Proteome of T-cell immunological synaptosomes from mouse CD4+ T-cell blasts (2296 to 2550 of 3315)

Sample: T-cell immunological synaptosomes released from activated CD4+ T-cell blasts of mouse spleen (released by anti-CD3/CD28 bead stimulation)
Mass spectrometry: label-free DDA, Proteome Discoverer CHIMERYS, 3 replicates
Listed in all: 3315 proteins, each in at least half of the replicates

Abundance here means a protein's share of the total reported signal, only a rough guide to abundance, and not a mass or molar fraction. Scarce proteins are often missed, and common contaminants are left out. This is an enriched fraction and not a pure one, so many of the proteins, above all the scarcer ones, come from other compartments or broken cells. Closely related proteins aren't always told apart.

rank	gene	abundance (ppm)	seen in	annotated in
2296	Farsb	8.1	3/3	cytoplasm
2297	Cd1d1	8.1	3/3	cell membrane and endosome membrane
2298	Dlgap4	8.1	3/3	membrane
2299	Mtr	8.1	3/3	cytoplasm
2300	Ccr8	8.1	3/3	cell membrane
2301	Becn1	8.1	3/3	cytoplasm and Golgi
2302	Ctdspl2	8.1	3/3	
2303	Cd200	8.1	3/3	cell membrane
2304	Trmt11	8.1	2/3	cytoplasm
2305	Tle3	8	3/3	nucleus
2306	Gnl2	8	3/3	nucleus and nucleolus
2307	Sh3glb2	8	3/3	cytoplasm
2308	Reep5	8	3/3	endoplasmic reticulum and sarcoplasmic reticulum membrane
2309	FAM120A	8	3/3	cytoplasm and cell membrane
2310	Ddt	8	3/3	cytoplasm
2311	Sf3b2	8	3/3	nucleus
2312	Ppp3cb	8	3/3	cytoplasm
2313	Gimap5	8	3/3	lysosome and endosome
2314	Hsd17b10	8	3/3	mitochondrion
2315	Mkln1	8	3/3	cytoplasm and cytosol
2316	Gstt2	8	3/3	cytoplasm and cytosol
2317	Asap1	8	3/3	cytoplasm and membrane
2318	Mfsd10	8	3/3	nucleus and cell membrane
2319	Chmp5	8	3/3	cytoplasm and cytosol
2320	Chchd3	7.9	3/3	mitochondrion and cytoplasm
2321	Xab2	7.9	2/3	nucleus
2322	Rab3d	7.9	3/3	cell membrane
2323	Pdcd1	7.9	3/3	cell membrane
2324	Atp11a	7.9	3/3	cell membrane and early endosome
2325	Dlst	7.9	2/3	mitochondrion and nucleus
2326	Psme4	7.9	3/3	cytoplasm and cytosol
2327	Ndufb5	7.9	3/3	mitochondrion
2328	Prex1	7.9	3/3	cytoplasm and cytosol
2329	Prkar2a	7.8	2/3	cytoplasm and cell membrane
2330	Uqcrb	7.8	3/3	mitochondrion
2331	Lancl1	7.8	3/3	cytoplasm and cell membrane
2332	Lair1	7.8	3/3	cell membrane
2333	Ube3c	7.8	2/3	
2334	Ep300	7.8	3/3	cytoplasm and nucleus
2335	Idh2	7.8	3/3	mitochondrion
2336	Acbd3	7.8	3/3	Golgi and mitochondrion
2337	Nubp2	7.8	3/3	nucleus and cytoplasm
2338	Tprg1l	7.8	3/3	cytoplasmic vesicle and secretory vesicle
2339	Luc7l2	7.8	3/3	nucleus and nucleoplasm
2340	Fam234a	7.8	3/3	membrane
2341	Exosc2	7.7	3/3	cytoplasm and nucleus
2342	Rplp1	7.7	3/3	
2343	Cd55	7.7	3/3	cell membrane
2344	Usp8	7.7	3/3	cytoplasm and nucleus
2345	Nudt16	7.7	3/3	nucleus and nucleolus
2346	Actr1a	7.7	3/3	cytoplasm and cytoskeleton
2347	Melk	7.7	3/3	cell membrane
2348	Snu13	7.7	3/3	nucleus and nucleolus
2349	Toe1	7.7	2/3	nucleus and nucleolus
2350	Vps16	7.6	2/3	late endosome membrane and lysosome
2351	Dcps	7.6	3/3	cytoplasm and nucleus
2352	Rpa2	7.6	3/3	nucleus and pml body
2353	Rbm8a	7.6	3/3	nucleus and cytoplasm
2354	Brk1	7.6	3/3	cytoplasm and cytoskeleton
2355	H2bc26	7.6	3/3	nucleus and chromosome
2356	Sec61b	7.6	3/3	endoplasmic reticulum
2357	Tmem192	7.6	3/3	lysosome and late endosome
2358	Hnrnpul1	7.6	3/3	nucleus
2359	Chuk	7.6	3/3	cytoplasm and nucleus
2360	Ctbp1	7.6	2/3	cytoplasm and nucleus
2361	Denr	7.6	3/3	cytoplasm
2362	Dcaf13	7.5	2/3	nucleus and nucleolus
2363	Gpsm2	7.5	3/3	cytoplasm and cell cortex
2364	Insr	7.5	3/3	cell membrane and recycling endosome membrane
2365	Sra1	7.5	2/3	nucleus and cytoplasm
2366	Sar1a	7.5	2/3	endoplasmic reticulum and Golgi
2367	Mark3	7.5	3/3	cell membrane and cell projection
2368	Man2b1	7.4	3/3	lysosome
2369	Itpa	7.4	3/3	cytoplasm
2370	Iah1	7.4	3/3	
2371	Magt1	7.4	3/3	cell membrane and endoplasmic reticulum
2372	Nbeal2	7.3	3/3	endoplasmic reticulum
2373	Nup88	7.3	3/3	nucleus and nuclear pore complex
2374	Mblac2	7.3	3/3	endoplasmic reticulum and cell membrane
2375	Tulp3	7.3	2/3	nucleus and cell membrane
2376	Slc12a4	7.3	3/3	cell membrane
2377	Mlycd	7.3	2/3	cytoplasm and mitochondrion
2378	Larp7	7.3	3/3	nucleus and nucleoplasm
2379	Dcp1a	7.3	3/3	cytoplasm and p-body
2380	Dnmt3a	7.2	3/3	nucleus and chromosome
2381	Pfdn2	7.2	3/3	nucleus and cytoplasm
2382	Rab19	7.2	3/3	cell membrane
2383	Stx12	7.2	3/3	endosome membrane and Golgi
2384	Ythdc1	7.2	3/3	nucleus
2385	Ppm1f	7.2	3/3	
2386	Asah1	7.2	3/3	lysosome and secreted
2387	Asrgl1	7.2	3/3	cytoplasm
2388	Efl1	7.2	3/3	
2389	Paox	7.2	2/3	peroxisome and cytoplasm
2390	Pus7	7.2	3/3	nucleus
2391	Arfgap2	7.2	3/3	cytoplasm and Golgi
2392	Cfap20	7.1	3/3	nucleus and cytoplasm
2393	Mycbp2	7.1	3/3	nucleus and cell projection
2394	Plekha2	7.1	3/3	cytoplasm and cell membrane
2395	Wdr44	7.1	3/3	cytoplasm and cytosol
2396	Gabarapl2	7.1	3/3	cytoplasmic vesicle and autophagosome
2397	Oat	7.1	3/3	mitochondrion
2398	Pigs	7.1	3/3	endoplasmic reticulum
2399	Edf1	7.1	2/3	cytoplasm and nucleus
2400	P06320	7.1	3/3	
2401	Pgrmc2	7.1	3/3	membrane and nucleus
2402	Shc1	7.1	3/3	cytoplasm and cell junction
2403	Sf3b5	7.1	3/3	nucleus
2404	Spcs3	7.1	3/3	endoplasmic reticulum
2405	Gng5	7.1	3/3	cell membrane
2406	Pfkfb4	7.1	3/3	
2407	Cdk4	7	3/3	cytoplasm and nucleus
2408	Kif14	7	3/3	nucleus and cytoplasm
2409	Slc7a3	7	3/3	cell membrane
2410	Kat2a	7	3/3	nucleus and chromosome
2411	Utp18	7	3/3	nucleus and nucleolus
2412	Wdr82	7	3/3	nucleus and chromosome
2413	Slc5a3	7	3/3	apical cell membrane and basolateral cell membrane
2414	Tfip11	7	3/3	cytoplasm and nucleus
2415	Erg28	7	3/3	endoplasmic reticulum
2416	Tnfrsf8	7	3/3	cell membrane
2417	Igbp1	7	3/3	cytoplasm
2418	Kbtbd2	6.9	3/3	
2419	Pitrm1	6.9	3/3	mitochondrion
2420	Clec2i	6.9	3/3	cell membrane
2421	Ddx56	6.9	3/3	nucleus and nucleolus
2422	Klra7	6.9	3/3	membrane
2423	Mgat1	6.9	3/3	Golgi and cytoplasm
2424	Ikzf1	6.9	2/3	nucleus and cytoplasm
2425	Ubxn4	6.9	3/3	endoplasmic reticulum and nucleus
2426	Luc7l3	6.9	2/3	nucleus
2427	Ipo4	6.9	3/3	cytoplasm and nucleus
2428	Ccdc25	6.9	3/3	cell membrane and endomembrane system
2429	Cyb5b	6.9	3/3	mitochondrion
2430	Fam177a1	6.8	3/3	
2431	Dctn3	6.8	3/3	cytoplasm and cytoskeleton
2432	Kntc1	6.8	3/3	cytoplasm and nucleus
2433	Slc52a3	6.8	3/3	cell membrane
2434	Agpat5	6.8	2/3	endoplasmic reticulum and nucleus
2435	Pdcl3	6.8	3/3	cytoplasm and perinuclear region
2436	Ptpre	6.8	3/3	cell membrane and cytoplasm
2437	Srpra	6.8	3/3	endoplasmic reticulum
2438	Adcy3	6.8	3/3	cell membrane and cell projection
2439	Eif6	6.8	3/3	cytoplasm and nucleus
2440	Ube4b	6.8	2/3	cytoplasm and nucleus
2441	Trappc12	6.8	3/3	endoplasmic reticulum and nucleus
2442	Ddx24	6.8	2/3	cytoplasm and nucleus
2443	Eed	6.8	3/3	nucleus and chromosome
2444	Fam3c	6.7	2/3	secreted and cytoplasmic vesicle
2445	Ikbke	6.7	3/3	cytoplasm and nucleus
2446	Ece1	6.7	2/3	cell membrane
2447	Rpf2	6.7	3/3	nucleus and nucleolus
2448	Atp5f1d	6.7	2/3	mitochondrion
2449	Slc16a10	6.7	2/3	cell membrane and basolateral cell membrane
2450	Srr	6.7	3/3	
2451	Copz1	6.7	3/3	cytoplasm and Golgi
2452	Rfc2	6.7	3/3	nucleus
2453	Il18r1	6.7	3/3	membrane
2454	Cope	6.7	2/3	cytoplasm and Golgi
2455	Tgm2	6.7	2/3	cytoplasm and cytosol
2456	Aurka	6.6	3/3	cytoplasm and cytoskeleton
2457	Ezh2	6.6	3/3	nucleus and chromosome
2458	Ikbkb	6.6	3/3	cytoplasm and nucleus
2459	Cd93	6.6	3/3	cell membrane
2460	Nudcd2	6.6	3/3	chromosome and centromere
2461	Ncapd3	6.6	3/3	nucleus
2462	Prag1	6.6	3/3	cytoplasm and nucleus
2463	Elp6	6.6	3/3	cytoplasm and nucleus
2464	Ppp6r1	6.6	3/3	cytoplasm
2465	Nomo1	6.6	3/3	endoplasmic reticulum
2466	Slc26a2	6.6	3/3	cell membrane and apical cell membrane
2467	Srsf10	6.6	3/3	nucleus
2468	Cmip	6.5	3/3	nucleus and cytoplasm
2469	Ptpn22	6.5	3/3	cytoplasm
2470	Prim1	6.5	2/3	
2471	Eefsec	6.5	3/3	cytoplasm and nucleus
2472	Nudt3	6.5	3/3	cytoplasm and nucleus
2473	Babam2	6.5	3/3	cytoplasm and nucleus
2474	Trappc5	6.5	3/3	Golgi and endoplasmic reticulum
2475	Mpp2	6.4	3/3	cell projection and dendrite
2476	Mtco2	6.4	3/3	mitochondrion
2477	Fhod1	6.4	3/3	cytoplasm and cytosol
2478	Dido1	6.4	2/3	cytoplasm and nucleus
2479	Rpl38	6.4	3/3	cytoplasm
2480	Pepd	6.4	3/3	
2481	Pdcd11	6.4	3/3	nucleus and nucleolus
2482	Srprb	6.4	3/3	endoplasmic reticulum
2483	Zw10	6.4	3/3	cytoplasm and endoplasmic reticulum
2484	Rab33b	6.4	3/3	Golgi and preautophagosomal structure membrane
2485	Srp14	6.4	2/3	cytoplasm
2486	Sdad1	6.4	3/3	nucleus and nucleolus
2487	Ik	6.3	3/3	nucleus and nucleoplasm
2488	Cactin	6.3	3/3	nucleus and cytoplasm
2489	Sh2d2a	6.3	3/3	cytoplasm and cell membrane
2490	Dck	6.3	3/3	nucleus
2491	Slc4a2	6.3	2/3	apical cell membrane and basolateral cell membrane
2492	Slc43a3	6.3	3/3	basolateral cell membrane
2493	Srpk1	6.3	3/3	cytoplasm and nucleus
2494	Acin1	6.3	3/3	nucleus and nucleoplasm
2495	Idh1	6.3	3/3	cytoplasm and cytosol
2496	Sf3b6	6.3	3/3	nucleus
2497	Med15	6.3	3/3	cytoplasm and nucleus
2498	Nudcd1	6.3	3/3	cytoplasm and nucleus
2499	Smg8	6.2	3/3	
2500	Clta	6.2	3/3	cytoplasmic vesicle membrane and membrane
2501	Otud4	6.2	3/3	cytoplasm and nucleus
2502	Hspa4l	6.2	2/3	cytoplasm and nucleus
2503	Ggct	6.2	3/3	
2504	Aifm1	6.2	3/3	mitochondrion and cytoplasm
2505	Gclm	6.2	3/3	
2506	Ndc80	6.2	3/3	nucleus and chromosome
2507	H2az1	6.2	3/3	nucleus and chromosome
2508	Nudt4	6.2	3/3	cytoplasm
2509	Cd38	6.2	3/3	membrane
2510	Lig1	6.1	3/3	nucleus
2511	Tanc1	6.1	2/3	postsynaptic density
2512	Q6PIU9	6.1	3/3	
2513	Fbln1	6.1	3/3	secreted and extracellular space
2514	Ppp4r3a	6.1	3/3	cytoplasm and cytoskeleton
2515	Tspan13	6.1	2/3	membrane
2516	Lgals9	6.1	3/3	cytoplasm and nucleus
2517	Knl1	6.1	3/3	nucleus and chromosome
2518	Suclg1	6.1	3/3	mitochondrion
2519	Klc2	6.1	3/3	cytoplasm and cytoskeleton
2520	Haspin	6.1	3/3	nucleus and chromosome
2521	Appl1	6	2/3	early endosome membrane and nucleus
2522	Gga1	6	3/3	Golgi and endosome membrane
2523	Dazap1	6	2/3	cytoplasm and nucleus
2524	Znrd2	6	3/3	cytoplasm
2525	Pitpnc1	6	3/3	cytoplasm and nucleus
2526	Map1s	6	3/3	nucleus and cytoplasm
2527	Arl3	6	3/3	Golgi and cytoplasm
2528	Pdcd4	6	3/3	nucleus and cytoplasm
2529	Slc30a1	6	3/3	cell membrane and basolateral cell membrane
2530	Stap1	6	3/3	nucleus and cytoplasm
2531	Mmut	6	2/3	mitochondrion and cytoplasm
2532	Abi2	6	3/3	cell projection and lamellipodium
2533	Tollip	6	3/3	cytoplasm and endosome
2534	Rbbp5	6	3/3	nucleus
2535	Cep43	6	3/3	cytoplasm and cytoskeleton
2536	Ifi35	5.9	2/3	cytoplasm and nucleus
2537	Seh1l	5.9	3/3	chromosome and centromere
2538	Il27ra	5.9	3/3	membrane
2539	Tnfsf14	5.9	3/3	cell membrane and secreted
2540	Sumf2	5.9	2/3	endoplasmic reticulum
2541	Ydjc	5.9	3/3	
2542	Ilf2	5.9	2/3	nucleus and nucleolus
2543	Guk1	5.9	3/3	photoreceptor inner segment and cytoplasm
2544	Mcmbp	5.9	3/3	nucleus
2545	Rfc5	5.9	3/3	nucleus
2546	Eef1akmt2	5.9	3/3	cytoplasm and nucleus
2547	Txndc9	5.9	3/3	cytoplasm and nucleus
2548	Prkab1	5.8	3/3	
2549	Hycc2	5.8	3/3	cytoplasm and cytosol
2550	Bud31	5.8	3/3	nucleus